# Krev interaction trapped protein 1 (A0A3B3ITR4) in Homo sapiens

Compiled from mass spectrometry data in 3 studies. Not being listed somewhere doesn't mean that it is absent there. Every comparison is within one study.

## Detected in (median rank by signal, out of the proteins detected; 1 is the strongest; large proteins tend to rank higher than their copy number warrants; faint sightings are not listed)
- iPSC-derived astrocytes (Homo sapiens with JC polyomavirus)	no. 4800 of 7600 (1 study)

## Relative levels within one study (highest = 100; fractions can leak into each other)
- CAL-33 cells 100, SK-N-AS cells 89, HEK293T cells 56, Jurkat cells 40

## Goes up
- day 3 of neuronal differentiation vs undifferentiated iPSCs — human KOLF2.1J iPSCs differentiated into neurons in culture — 2.2× (n=5)
- day 7 of neuronal differentiation vs undifferentiated iPSCs — human KOLF2.1J iPSCs differentiated into neurons in culture — 2.1× (n=5)
- day 10 of neuronal differentiation vs undifferentiated iPSCs — human KOLF2.1J iPSCs differentiated into neurons in culture — 1.9× (n=5)
- day 14 of neuronal differentiation vs undifferentiated iPSCs — human KOLF2.1J iPSCs differentiated into neurons in culture — 2.2× (n=5)
- day 21 of neuronal differentiation vs undifferentiated iPSCs — human KOLF2.1J iPSCs differentiated into neurons in culture — 1.6× (n=5)